## SNAPC5 – snRNA-activating protein complex subunit 5 in Homo sapiens

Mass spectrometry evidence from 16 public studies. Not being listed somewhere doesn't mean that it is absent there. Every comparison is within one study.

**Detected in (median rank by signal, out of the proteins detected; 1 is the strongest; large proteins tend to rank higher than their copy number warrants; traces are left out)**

SK-N-BE(2)-C cells	#3000 of 4700 (1 study)
cancer cell lines	#4200 of 7300 (1 study)
Jurkat cells	#4300 of 6500 (1 study)
U2OS cells	#5100 of 8700 (1 study)
OV81.2 cells	#4900 of 7200 (1 study)
Merkel cell carcinoma xenograft tumor (Homo sapiens with Mus musculus)	#6500 of 11000 (1 study)
SK-MEL-28 cells	#7500 of 11000 (1 study)

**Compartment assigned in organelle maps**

cytosol (UniProt gives nucleus)	NCI-H2009 cells, HEK293 cells
cytosol, including cytoskeleton (UniProt gives nucleus)	HCC827 cells

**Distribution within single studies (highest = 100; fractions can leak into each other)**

T47D cells 100, MCF7 cells 77, CAL-51 cells 69, HCC38 cells 69, down to HCC1419 cells 54

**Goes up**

auxin-induced UPF1 depletion (15 h) vs DMSO — human HCT116 cells with auxin-inducible degron-tagged UPF1 — 2x (n=5)
auxin-induced UPF1 depletion (18 h) vs DMSO — human HCT116 cells with auxin-inducible degron-tagged UPF1 — 1.9x (n=5)
auxin-induced UPF1 depletion (24 h) vs DMSO — human HCT116 cells with auxin-inducible degron-tagged UPF1 — 2.1x (n=4)

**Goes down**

gefitinib-resistant HCC827/GR vs parental HCC827 — human HCC827 lung adenocarcinoma cells — quantified only in HCC827 parental (n=3)
MG132 vs DMSO in cysteine-free medium — human HEK293T cells — 1.5x (n=4)
IFN-γ (24 h) vs no IFN-γ, both with negative control siRNA — human NCI-H1944 lung adenocarcinoma cells — 1.4x (n=3)
day 3 vs day 0 of neuronal induction, 2D culture — human ReNcell neural stem cells differentiated into neurons — 1.5x (n=2)
day 8 vs day 0 of neuronal induction, 2D culture — human ReNcell neural stem cells differentiated into neurons — 1.5x (n=2)
day 18 vs day 0 of neuronal induction, 2D culture — human ReNcell neural stem cells differentiated into neurons — 1.6x (n=2)
day 18 vs day 0 of neuronal induction, 3D culture — human ReNcell neural stem cells differentiated into neurons — 1.8x (n=2)

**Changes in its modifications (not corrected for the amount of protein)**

S96 phosphorylation (O75971): vvDD-IL2 vaccinia virus infection vs mock — human PANC-1 pancreatic carcinoma cells — 1.4x lower (n=4)